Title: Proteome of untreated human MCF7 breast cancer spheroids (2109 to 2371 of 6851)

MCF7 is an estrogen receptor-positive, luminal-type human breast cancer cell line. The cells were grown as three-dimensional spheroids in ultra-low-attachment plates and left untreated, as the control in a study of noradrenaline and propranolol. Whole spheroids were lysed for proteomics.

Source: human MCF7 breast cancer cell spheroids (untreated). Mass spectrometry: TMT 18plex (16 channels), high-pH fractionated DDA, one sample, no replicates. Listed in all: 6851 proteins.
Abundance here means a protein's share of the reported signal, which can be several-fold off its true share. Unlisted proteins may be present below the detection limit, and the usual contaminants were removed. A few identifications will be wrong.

Rank	Gene name	Accession	Abundance (ppm)
2109	COG1	Q8WTW3	73
2110	WASL	O00401	73
2111	NOP16	Q9Y3C1	73
2112	CCDC25	Q86WR0	73
2113	ESF1	Q9H501	73
2114	RING1	Q06587	73
2115	CYP1B1	Q16678	73
2116	SKIC2	Q15477	73
2117	SNAP29	O95721	72
2118	CPNE1	Q99829	72
2119	MRPS28	Q9Y2Q9	72
2120	ZC3H4	Q9UPT8	72
2121	PKN2	Q16513	72
2122	ACBD5	Q5T8D3	72
2123	ACSF3	Q4G176	72
2124	NDUFS3	O75489	72
2125	VPS16	Q9H269	72
2126	SLC38A1	Q9H2H9	72
2127	ERLIN1	O75477	72
2128	KDM5C	P41229	72
2129	FAM83B	Q5T0W9	72
2130	ENY2	Q9NPA8	72
2131	SEC61B	P60468	72
2132	PIGK	Q92643	72
2133	ZC3H11A	O75152	72
2134	ABHD16A	O95870	72
2135	SEMA3C	Q99985	72
2136	TMX3	Q96JJ7	72
2137	SPCS3	P61009	72
2138	MPST	P25325	72
2139	RBM28	Q9NW13	72
2140	SPPL2A	Q8TCT8	71
2141	DERA	Q9Y315	71
2142	NDUFA12	Q9UI09	71
2143	NENF	Q9UMX5	71
2144	ARF6	P62330	71
2145	RPL7L1	Q6DKI1	71
2146	AP2S1	P53680	71
2147	SAMHD1	Q9Y3Z3	71
2148	SLC27A3	Q5K4L6	71
2149	DAB2IP	Q5VWQ8	71
2150	PEA15	Q15121	71
2151	PUS1	Q9Y606	71
2152	NR2F2	P24468	71
2153	ABCC1	P33527	71
2154	YTHDF3	Q7Z739	71
2155	CAP2	P40123	71
2156	PFDN4	Q9NQP4	70
2157	QPRT	Q15274	70
2158	EIF2B2	P49770	70
2159	PRKCA	P17252	70
2160	LSG1	Q9H089	70
2161	SRPRB	Q9Y5M8	70
2162	CCDC22	O60826	70
2163	ABR	Q12979	70
2164	AP2A2	O94973	70
2165	EHMT1	Q9H9B1	70
2166	TBCE	Q15813	70
2167	CNPY2	Q9Y2B0	70
2168	TJP3	O95049	70
2169	DCLK1	O15075	70
2170	RFC1	P35251	70
2171	CHD3	Q12873	70
2172	IPO11	Q9UI26	70
2173	ZPR1	O75312	70
2174	PCP4	P48539	70
2175	DCAF7	P61962	69
2176	TWF2	Q6IBS0	69
2177	VAT1	Q99536	69
2178	AGRN	O00468	69
2179	SLC12A9	Q9BXP2	69
2180	SUGP2	Q8IX01	69
2181	MTPN	P58546	69
2182	RNF40	O75150	69
2183	GLA	P06280	69
2184	COG2	Q14746	69
2185	BROX	Q5VW32	69
2186	NME3	Q13232	69
2187	PDCL	Q13371	69
2188	FUCA1	P04066	69
2189	TBK1	Q9UHD2	69
2190	ARHGEF5	Q12774	69
2191	GPAA1	O43292	69
2192	DDR1	Q08345	69
2193	SREK1	Q8WXA9	69
2194	NECTIN2	Q92692	69
2195	ARMH3	Q5T2E6	69
2196	MRTFB	Q9ULH7	69
2197	JAK1	P23458	69
2198	NOC3L	Q8WTT2	69
2199	ARMC6	Q6NXE6	69
2200	TXNDC17	Q9BRA2	69
2201	PRKRA	O75569	69
2202	IFIT1	P09914	69
2203	PIK3R1	P27986	68
2204	MMAB	Q96EY8	68
2205	NDUFB10	O96000	68
2206	SULF2	Q8IWU5	68
2207	ARFIP2	P53365	68
2208	NT5C3A	Q9H0P0	68
2209	QSOX2	Q6ZRP7	68
2210	RBM27	Q9P2N5	68
2211	ARAF	P10398	68
2212	WASHC2A	Q641Q2	68
2213	BIRC6	Q9NR09	68
2214	COPS6	Q7L5N1	68
2215	MARK2	Q7KZI7	68
2216	RABIF	P47224	68
2217	NDUFA6	P56556	68
2218	CSTF1	Q05048	68
2219	LNPK	Q9C0E8	68
2220	CUL4A	Q13619	68
2221	CRYZ	Q08257	68
2222	LAMA5	O15230	68
2223	REEP3	Q6NUK4	68
2224	OXA1L	Q15070	68
2225	CCS	O14618	68
2226	STAT2	P52630	68
2227	VIPAS39	Q9H9C1	68
2228	PPFIBP1	Q86W92	68
2229	GHITM	Q9H3K2	68
2230	UBR7	Q8N806	68
2231	WDR43	Q15061	68
2232	SEC62	Q99442	67
2233	PPP2R5E	Q16537	67
2234	MRPS7	Q9Y2R9	67
2235	SDAD1	Q9NVU7	67
2236	CNOT9	Q92600	67
2237	NDUFS7	O75251	67
2238	CIP2A	Q8TCG1	67
2239	PARP14	Q460N5	67
2240	ZZEF1	O43149	67
2241	UTP3	Q9NQZ2	67
2242	GREB1	Q4ZG55	67
2243	ANK3	Q12955	67
2244	DHX38	Q92620	67
2245	DAP	P51397	67
2246	PLXNB2	O15031	67
2247	EPS8	Q12929	67
2248	CSNK2A1	P68400	67
2249	MRPL44	Q9H9J2	67
2250	NAPRT	Q6XQN6	67
2251	SAP30BP	Q9UHR5	67
2252	EIF2B4	Q9UI10	67
2253	KIFBP	Q96EK5	67
2254	AAMDC	Q9H7C9	67
2255	LYPLA1	O75608	67
2256	CEP170	Q5SW79	66
2257	PDPR	Q8NCN5	66
2258	ALG2	Q9H553	66
2259	ATAD2	Q6PL18	66
2260	AKAP17A	Q02040	66
2261	ELOA	Q14241	66
2262	GCLC	P48506	66
2263	GRK2	P25098	66
2264	METTL3	Q86U44	66
2265	NCAM2	O15394	66
2266	KIF2A	O00139	66
2267	SLC25A6	P12236	66
2268	CD47	Q08722	66
2269	MECP2	P51608	66
2270	ARL2	P36404	66
2271	APOOL	Q6UXV4	66
2272	PMM2	O15305	65
2273	APP	P05067	65
2274	MIA2	Q96PC5	65
2275	PTK7	Q13308	65
2276	MPI	P34949	65
2277	ARFGEF3	Q5TH69	65
2278	TRIOBP	Q9H2D6	65
2279	COG5	Q9UP83	65
2280	ELOC	Q15369	65
2281	CYB5B	O43169	65
2282	MAPK14	Q16539	65
2283	DNAJC11	Q9NVH1	65
2284	MCRIP1	C9JLW8	65
2285	HELZ2	Q9BYK8	65
2286	MAP2K3	P46734	65
2287	LRRC40	Q9H9A6	65
2288	RAE1	P78406	65
2289	CLASP2	O75122	65
2290	MDC1	Q14676	65
2291	TASOR	Q9UK61	65
2292	MPP7	Q5T2T1	65
2293	ARFGAP3	Q9NP61	65
2294	TRAPPC3	O43617	65
2295	FAM98B	Q52LJ0	65
2296	CDK7	P50613	65
2297	SH3GLB1	Q9Y371	65
2298	TFIP11	Q9UBB9	65
2299	FBP2	O00757	65
2300	MCCC1	Q96RQ3	64
2301	TPP1	O14773	64
2302	RABGGTA	Q92696	64
2303	PELO	Q9BRX2	64
2304	TACSTD2	P09758	64
2305	ATP6V0D1	P61421	64
2306	TXLNG	Q9NUQ3	64
2307	KIF1B	O60333	64
2308	SPTLC2	O15270	64
2309	THEM6	Q8WUY1	64
2310	PDK3	Q15120	64
2311	CNOT3	O75175	64
2312	HELLS	Q9NRZ9	64
2313	COTL1	Q14019	64
2314	GNG5	P63218	64
2315	PHF3	Q92576	64
2316	DNAJC19	Q96DA6	64
2317	MGMT	P16455	64
2318	THOC5	Q13769	64
2319	EIF4E	P06730	64
2320	UBE2R2	Q712K3	64
2321	SF3A2	Q15428	63
2322	SULT2B1	O00204	63
2323	IGF2BP2	Q9Y6M1	63
2324	TXNDC9	O14530	63
2325	MICU1	Q9BPX6	63
2326	SEPTIN5	Q99719	63
2327	GOLM1	Q8NBJ4	63
2328	HAX1	O00165	63
2329	CDC42BPG	Q6DT37	63
2330	DDX47	Q9H0S4	63
2331	PAWR	Q96IZ0	63
2332	FNBP1	Q96RU3	63
2333	ENOPH1	Q9UHY7	63
2334	PPP2R5A	Q15172	63
2335	TBL3	Q12788	63
2336	CYP51A1	Q16850	63
2337	NIFK	Q9BYG3	63
2338	PPP1CB	P62140	63
2339	PEX14	O75381	63
2340	PTGR2	Q8N8N7	62
2341	CBX8	Q9HC52	62
2342	RAB4A	P20338	62
2343	MVK	Q03426	62
2344	OCIAD1	Q9NX40	62
2345	H6PD	O95479	62
2346	CDK2	P24941	62
2347	CHD8	Q9HCK8	62
2348	PQBP1	O60828	62
2349	GTF2F1	P35269	62
2350	PRPS2	P11908	62
2351	SF1	Q15637	62
2352	PARVA	Q9NVD7	62
2353	USP47	Q96K76	62
2354	ANP32E	Q9BTT0	62
2355	POLR2E	P19388	62
2356	MLH1	P40692	62
2357	GRHL2	Q6ISB3	62
2358	SLC7A2	P52569	62
2359	DNASE2	O00115	62
2360	RPL26L1	Q9UNX3	62
2361	MADD	Q8WXG6	62
2362	RETSAT	Q6NUM9	62
2363	NACC1	Q96RE7	62
2364	TM9SF1	O15321	62
2365	NDUFS6	O75380	62
2366	WDR5	P61964	62
2367	RNF113A	O15541	62
2368	COX6B1	P14854	62
2369	EPHB4	P54760	62
2370	BTF3L4	Q96K17	62
2371	ANKRD50	Q9ULJ7	62